# wars-1 (Tryptophan--tRNA ligase, cytoplasmic) in Caenorhabditis elegans

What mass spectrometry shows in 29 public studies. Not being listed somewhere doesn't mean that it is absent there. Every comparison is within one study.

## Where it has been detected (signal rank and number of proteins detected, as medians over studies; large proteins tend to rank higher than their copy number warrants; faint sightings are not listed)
- embryo; rank 290 of 1900 (1 study)
- whole body; rank 460 of 3300 (8 studies, middle half 280 to 640)
- whole animal; rank 550 of 4700 (4 studies, 460 to 660)
- larva; rank 610 of 3300 (1 study)
- young adult; rank 840 of 5200 (2 studies, 620 to 1100)
- adult worm; rank 550 of 2100 (1 study)
- gonad; rank 630 of 2500 (1 study)
- whole organism; rank 800 of 3800 (7 studies, 380 to 1300)
- whole worm; rank 590 of 1400 (1 study)
- dauer larva; rank 950 of 3100 (1 study)
- L4 larva; rank 700 of 1700 (1 study)
- intestine; rank 990 of 2100 (1 study)

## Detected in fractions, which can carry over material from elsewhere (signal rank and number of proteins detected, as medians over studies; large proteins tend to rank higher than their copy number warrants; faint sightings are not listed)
- whole-animal lysate, insoluble fraction; rank 420 of 2700 (1 study)
- whole animal, insoluble fraction; rank 770 of 3900 (1 study)
- whole-animal lysate, soluble fraction; rank 860 of 4000 (1 study)

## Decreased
- UV-B (60 mJ/cm2, 6 h) vs mock treatment [whole L1 larvae of Caenorhabditis elegans (wild type N2)]: 1.6-fold (n=5)
- UV-B (60 mJ/cm2, 6 h) vs mock treatment [whole L1 larvae of Caenorhabditis elegans lin-52(n771) mutants]: 1.6-fold (n=5)
- added Sip1 vs no added chaperone [soluble fraction of lysate from non-synchronized hsp-17 deletion Caenorhabditis elegans heated at 37 °C]: 1.6-fold (n=4)

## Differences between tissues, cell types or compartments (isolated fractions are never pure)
- gonad vs intestine, single-worm tissue [Caenorhabditis elegans]: 1.9-fold higher (n=6)
- gonad vs intestine, tissue pooled from five worms [Caenorhabditis elegans]: 2.1-fold higher (n=4)
- gonad vs intestine [Caenorhabditis elegans]: 6.4-fold higher (n=3)